Pleurotus ostreatus PLEOSDRAFT_1091679 GAE domain-containing protein

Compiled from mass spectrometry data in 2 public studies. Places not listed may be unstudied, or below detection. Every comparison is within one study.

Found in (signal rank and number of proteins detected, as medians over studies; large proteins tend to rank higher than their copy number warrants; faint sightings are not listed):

- cultured cells — no. 2000 of 3900 (1 study)

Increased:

- Pleurotus ostreatus mycelium grown in submerged culture; xylose only vs glucose only as carbon source: 1.5x (n=2)
- Pleurotus ostreatus mycelium grown in submerged culture; 70% glucose/30% xylose vs glucose only as carbon source: 1.6x (n=2)
- Pleurotus ostreatus mycelium grown in submerged culture; 30% glucose/70% xylose vs glucose only as carbon source: 1.7x (n=2)